## GNG12 (Guanine nucleotide-binding protein subunit gamma), Felis catus

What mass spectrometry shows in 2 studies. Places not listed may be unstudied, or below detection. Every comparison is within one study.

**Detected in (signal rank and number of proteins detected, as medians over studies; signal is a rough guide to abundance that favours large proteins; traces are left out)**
adipose tissue: no. 75 of 350 (1 study)
oocytes: no. 430 of 3200 (1 study)
connective tissue: no. 470 of 1800 (1 study)